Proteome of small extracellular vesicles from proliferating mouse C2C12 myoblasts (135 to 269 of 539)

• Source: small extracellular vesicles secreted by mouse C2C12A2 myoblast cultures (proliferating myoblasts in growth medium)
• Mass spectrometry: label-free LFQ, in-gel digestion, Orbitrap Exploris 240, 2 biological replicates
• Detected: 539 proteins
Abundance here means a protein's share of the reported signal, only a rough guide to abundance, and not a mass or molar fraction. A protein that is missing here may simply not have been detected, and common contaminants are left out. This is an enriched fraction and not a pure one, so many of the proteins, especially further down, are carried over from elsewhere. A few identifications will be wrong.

• Bhmt, Betaine--homocysteine S-methyltransferase 1 — 600 ppm
• Col18a1, Collagen alpha-1(XVIII) chain — 600 ppm
• Itgb3, Integrin beta-3 — 600 ppm
• Ehd3, EH domain-containing protein 3 — 570 ppm
• Pdcd6, Programmed cell death protein 6 — 570 ppm
• Col6a2, Collagen alpha-2(VI) chain — 570 ppm
• Rpl18a, Large ribosomal subunit protein eL20 — 570 ppm, found in 1 of 2
• F10, Coagulation factor X — 560 ppm
• Jup, Junction plakoglobin — 560 ppm
• Adsl, Adenylosuccinate lyase — 550 ppm
• Lox, Protein-lysine 6-oxidase — 550 ppm
• Hspa1a/Hspa1b, Heat shock 70 kDa protein 1A — 550 ppm
• Cd63, CD63 antigen — 540 ppm, found in 1 of 2
• Psmc5, 26S proteasome regulatory subunit 8 — 530 ppm
• Tg, Thyroglobulin — 520 ppm
• Pgm1, Phosphoglucomutase-1 — 500 ppm
• Lgals1, Galectin-1 — 500 ppm
• Pygl, Glycogen phosphorylase, liver form — 500 ppm
• Itga3, Integrin alpha-3 — 500 ppm
• Gnas, Guanine nucleotide-binding protein G(s) subunit alpha isoforms XLas — 490 ppm
• Aldob, Fructose-bisphosphate aldolase B — 490 ppm
• Tsg101, Tumor susceptibility gene 101 protein — 490 ppm
• Rpl4, Large ribosomal subunit protein uL4 — 480 ppm
• Rab1b, Ras-related protein Rab-1B — 480 ppm
• Anxa6, Annexin A6 — 460 ppm, found in 1 of 2
• Atic, Bifunctional purine biosynthesis protein ATIC — 450 ppm
• Rpl27a, Large ribosomal subunit protein uL15 — 450 ppm, found in 1 of 2
• Parvb, Beta-parvin — 430 ppm
• Map2k1, Dual specificity mitogen-activated protein kinase kinase 1 — 430 ppm, found in 1 of 2
• Ywhae, 14-3-3 protein epsilon — 430 ppm
• Kpnb1, Importin subunit beta-1 — 430 ppm
• Cbr1, Carbonyl reductase [NADPH] 1 — 420 ppm
• Hsp90aa1, Heat shock protein HSP 90-alpha — 420 ppm
• Atp5f1b, ATP synthase F(1) complex catalytic subunit beta, mitochondrial — 400 ppm, found in 1 of 2
• Tubb2a, Tubulin beta-2A chain — 400 ppm
• Anxa1, Annexin A1 — 390 ppm
• Rplp0, Large ribosomal subunit protein uL10 — 390 ppm
• Memo1, Protein MEMO1 — 380 ppm
• Lama2, Laminin subunit alpha-2 — 380 ppm
• Rpl18, Large ribosomal subunit protein eL18 — 380 ppm, found in 1 of 2
• Psmb6, Proteasome subunit beta type-6 — 380 ppm, found in 1 of 2
• Rpl24, Large ribosomal subunit protein eL24 — 370 ppm
• Eif3f, Eukaryotic translation initiation factor 3 subunit F — 370 ppm
• Gdi2, Rab GDP dissociation inhibitor beta — 370 ppm
• Rps15a, Small ribosomal subunit protein uS8 — 360 ppm, found in 1 of 2
• Itga2b, Integrin alpha-IIb — 350 ppm
• Bgn, Biglycan — 350 ppm
• Otub1, Ubiquitin thioesterase OTUB1 — 350 ppm
• Rpl27, Large ribosomal subunit protein eL27 — 350 ppm, found in 1 of 2
• Dnaja1, DnaJ homolog subfamily A member 1 — 350 ppm
• Eef2, Elongation factor 2 — 340 ppm, found in 1 of 2
• Thbs4, Thrombospondin-4 — 340 ppm
• Col2a1, Collagen alpha-1(II) chain — 340 ppm
• Rpl6, Large ribosomal subunit protein eL6 — 330 ppm, found in 1 of 2
• G6pdx/G6pd2, Glucose-6-phosphate 1-dehydrogenase X — 330 ppm
• Cops3, COP9 signalosome complex subunit 3 — 330 ppm
• Hgd, Homogentisate 1,2-dioxygenase — 330 ppm
• Cct5, T-complex protein 1 subunit epsilon — 320 ppm
• Ctnnd1, Catenin delta-1 — 320 ppm, found in 1 of 2
• Pcolce, Procollagen C-endopeptidase enhancer 1 — 310 ppm, found in 1 of 2
• Asl, Argininosuccinate lyase — 310 ppm
• Glipr2, Golgi-associated plant pathogenesis-related protein 1 — 300 ppm
• Pxdn, Peroxidasin homolog — 290 ppm, found in 1 of 2
• Colec10, Collectin-10 — 290 ppm
• Pygm, Glycogen phosphorylase, muscle form — 290 ppm
• Ppp1cb, Serine/threonine-protein phosphatase PP1-beta catalytic subunit — 290 ppm
• Septin7, Septin-7 — 290 ppm
• Ankh, Mineralization regulator ANKH — 290 ppm, found in 1 of 2
• Htra1, Serine protease HTRA1 — 290 ppm
• Rps3, Small ribosomal subunit protein uS3 — 280 ppm
• Aldh9a1, 4-trimethylaminobutyraldehyde dehydrogenase — 280 ppm
• Arpc3, Actin-related protein 2/3 complex subunit 3 — 280 ppm, found in 1 of 2
• Rps13, Small ribosomal subunit protein uS15 — 280 ppm, found in 1 of 2
• Pgd, 6-phosphogluconate dehydrogenase, decarboxylating — 270 ppm
• Ppp2ca/Ppp2cb, Serine/threonine-protein phosphatase 2A catalytic subunit alpha isoform — 270 ppm
• Igf2r, Cation-independent mannose-6-phosphate receptor — 270 ppm
• Bsg, Basigin — 270 ppm
• Ncam1, Neural cell adhesion molecule 1 — 260 ppm, found in 1 of 2
• Dnm1l, Dynamin-1-like protein — 260 ppm
• Cd82, CD82 antigen — 260 ppm
• Npnt, Nephronectin — 260 ppm, found in 1 of 2
• Vasp, Vasodilator-stimulated phosphoprotein — 260 ppm, found in 1 of 2
• Cops5, COP9 signalosome complex subunit 5 — 260 ppm
• H1-5, Histone H1.5 — 250 ppm, found in 1 of 2
• Rps25, Small ribosomal subunit protein eS25 — 250 ppm, found in 1 of 2
• Stom, Stomatin — 250 ppm
• Rps4x, Small ribosomal subunit protein eS4 — 250 ppm
• Plscr3, Phospholipid scramblase 3 — 250 ppm, found in 1 of 2
• Adam10, Disintegrin and metalloproteinase domain-containing protein 10 — 250 ppm
• Rac2, Ras-related C3 botulinum toxin substrate 2 — 250 ppm
• Rab5c, Ras-related protein Rab-5C — 250 ppm
• Arf6, ADP-ribosylation factor 6 — 240 ppm, found in 1 of 2
• Edil3, EGF-like repeat and discoidin I-like domain-containing protein 3 — 240 ppm
• Idh1, Isocitrate dehydrogenase [NADP] cytoplasmic — 240 ppm
• Cops4, COP9 signalosome complex subunit 4 — 240 ppm, found in 1 of 2
• Uso1, General vesicular transport factor p115 — 240 ppm, found in 1 of 2
• Dsp, Desmoplakin — 240 ppm
• Dpysl2, Dihydropyrimidinase-related protein 2 — 230 ppm
• Myh14, Myosin-14 — 230 ppm, found in 1 of 2
• Cand1, Cullin-associated NEDD8-dissociated protein 1 — 230 ppm, found in 1 of 2
• Rps10, Small ribosomal subunit protein eS10 — 230 ppm, found in 1 of 2
• Psmc2, 26S proteasome regulatory subunit 7 — 230 ppm
• Septin9, Septin-9 — 220 ppm, found in 1 of 2
• Mgp, Matrix Gla protein — 220 ppm
• Ttll12, Tubulin--tyrosine ligase-like protein 12 — 220 ppm, found in 1 of 2
• Gnai2, Guanine nucleotide-binding protein G(i) subunit alpha-2 — 220 ppm, found in 1 of 2
• Reln, Reelin — 220 ppm
• Nap1l1, Nucleosome assembly protein 1-like 1 — 220 ppm
• Ugdh, UDP-glucose 6-dehydrogenase — 210 ppm
• Cd9, CD9 antigen — 210 ppm
• Prdx1, Peroxiredoxin-1 — 210 ppm, found in 1 of 2
• Ctnnb1, Catenin beta-1 — 210 ppm, found in 1 of 2
• Wdr1, WD repeat-containing protein 1 — 210 ppm
• Nptx1, Neuronal pentraxin-1 — 210 ppm
• Pfkl, ATP-dependent 6-phosphofructokinase, liver type — 200 ppm
• Wars1, Tryptophan--tRNA ligase, cytoplasmic — 200 ppm, found in 1 of 2
• Ppic, Peptidyl-prolyl cis-trans isomerase C — 200 ppm, found in 1 of 2
• Arpc4, Actin-related protein 2/3 complex subunit 4 — 200 ppm, found in 1 of 2
• Cct2, T-complex protein 1 subunit beta — 200 ppm
• Psmd2, 26S proteasome non-ATPase regulatory subunit 2 — 190 ppm, found in 1 of 2
• Eif5a/Eif5a2, Eukaryotic translation initiation factor 5A-1 — 190 ppm, found in 1 of 2
• Tpi1, Triosephosphate isomerase — 190 ppm
• Cct4, T-complex protein 1 subunit delta — 180 ppm, found in 1 of 2
• Smoc2, SPARC-related modular calcium-binding protein 2 — 180 ppm, found in 1 of 2
• Akr1c21/Akr1c18/Akr1c6, Aldo-keto reductase family 1 member C21 — 180 ppm
• Sars1, Serine--tRNA ligase, cytoplasmic — 180 ppm, found in 1 of 2
• Rps9, Small ribosomal subunit protein uS4 — 180 ppm, found in 1 of 2
• Cbr3, Carbonyl reductase [NADPH] 3 — 180 ppm
• Myo1c, Unconventional myosin-Ic — 180 ppm
• Cyfip1, Cytoplasmic FMR1-interacting protein 1 — 170 ppm
• Akr1b1, Aldo-keto reductase family 1 member B1 — 170 ppm, found in 1 of 2
• Cat, Catalase — 170 ppm
• Akr1a1, Aldo-keto reductase family 1 member A1 — 170 ppm
• Rala, Ras-related protein Ral-A — 170 ppm
• Rps2, Small ribosomal subunit protein uS5 — 170 ppm, found in 1 of 2